# RHTO_04341 tRNA-dihydrouridine(47) synthase, Rhodotorula toruloides [M7WNC7]

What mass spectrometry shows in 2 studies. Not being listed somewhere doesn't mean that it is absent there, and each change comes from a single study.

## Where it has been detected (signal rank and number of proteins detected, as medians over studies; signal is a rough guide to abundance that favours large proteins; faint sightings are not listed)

* cultured cells | no. 1900 of 3000 (2 studies, 1800 to 1900)

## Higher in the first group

* Rhodotorula toruloides cells grown on xylose in batch bioreactors; adapted strain with 20 mmol/L H2O2 (171 h) vs parental strain without H2O2 (168 h), both in late stationary phase: 2.6-fold (n=3)

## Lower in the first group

* Rhodotorula toruloides cells grown on xylose in batch bioreactors; 120 h stationary phase vs 48 h exponential phase: 1.5-fold (n=3)